## 3-Hydroxydecanoic acid

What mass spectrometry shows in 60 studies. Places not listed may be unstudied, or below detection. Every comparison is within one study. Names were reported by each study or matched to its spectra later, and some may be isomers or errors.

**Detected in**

• blood plasma (Homo sapiens) [15 studies]
• blood serum (Mus musculus) [7 studies]
• blood serum (Homo sapiens) [6 studies]
• feces (Homo sapiens) [5 studies]
• blood plasma (Mus musculus) [4 studies]
• cecal contents (Mus musculus) [3 studies]
• feces (microbial community with Homo sapiens) [3 studies]
• edible part (Allium cepa) [1 study]
• edible part (Beta vulgaris) [1 study]
• blood serum (Canis lupus familiaris) [1 study]
• blood plasma (Capra hircus) [1 study]
• milk (Capra hircus) [1 study]
• edible part (Capsicum annuum) [1 study]
• edible part (Daucus carota) [1 study]
• head (Drosophila melanogaster) [1 study]
• cultured cells (Eggerthella lenta) [1 study]
• edible part (Fragaria x ananassa) [1 study]
• cultured cells (Fusobacterium nucleatum) [1 study]
• breast milk (Homo sapiens) [1 study]
• blood serum (Homo sapiens with Plasmodium falciparum) [1 study]
• thyroid (Homo sapiens) [1 study]
• cerebrospinal fluid (Homo sapiens) [1 study]
• monocytes (Homo sapiens) [1 study]
• IMR-90 cells (Homo sapiens) [1 study]
• clear cell renal cell carcinoma (Homo sapiens) [1 study]
• kidney (Homo sapiens) [1 study]
• edible part (Lactuca sativa) [1 study]
• edible part (Malus domestica) [1 study]
• induced pluripotent stem cells (Mus musculus) [1 study]
• embryonic stem cells (Mus musculus) [1 study]
• cecal contents (Mus musculus with Clostridioides difficile) [1 study]
• lung (Mus musculus) [1 study]
• blood plasma (Mus musculus with Plasmodium chabaudi) [1 study]
• cecum (Mus musculus with Escherichia coli) [1 study]
• cecum (Mus musculus) [1 study]
• heart (Mus musculus) [1 study]
• colon mucosa (Mus musculus) [1 study]
• liver (Mus musculus) [1 study]
• gastrocnemius muscle (Mus musculus) [1 study]
• feces (Mus musculus) [1 study]
• edible part (Ocimum basilicum) [1 study]
• fruit (Phoenix dactylifera) [1 study]
• edible part (Prunus persica) [1 study]
• right ventricle (Rattus norvegicus) [1 study]
• blood plasma (Rattus norvegicus) [1 study]
• edible part (Solanum lycopersicum) [1 study]
• edible part (Solanum tuberosum) [1 study]
• blood plasma (Sorex araneus) [1 study]
• edible part (Spinacia oleracea) [1 study]
• edible part (Zea mays) [1 study]
• stromatolite mat (microbial community) [1 study]
• stool culture (microbial community) [1 study]

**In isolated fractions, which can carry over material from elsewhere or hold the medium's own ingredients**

• breast milk, fat fraction (Homo sapiens) [1 study]
• breast milk, skim fraction (Homo sapiens) [1 study]

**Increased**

• day 9 (after antibiotics and bowel purge) vs baseline, on omnivore diet [blood plasma of healthy adult volunteers]: 2.3x (n=10)
• immediately after race walk vs before race walk [serum of male student race-walking athletes]: 2.3x (n=19)
• 48 h vs 6 h of growth in BHI-R medium [anaerobic liquid cultures of Eggerthella lenta (cells and medium)]: 1.6x (n=3)
• ozone vs air, both on control water [lung tissue of adult male C57BL/6J mice]: 1.7x (n=8)
• Hürthle cell tumor vs normal thyroid [oncocytic (Hürthle cell) thyroid tumor tissue from people vs normal thyroid tissue from people]: 2.7x (n=18)

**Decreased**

• low-dose glucagon infusion 4 h vs before infusion [blood plasma of healthy adults with overweight or obesity]: 1.7x (n=11)
• high-dose glucagon infusion 4 h vs before infusion [blood plasma of healthy adults with overweight or obesity]: 1.8x (n=10)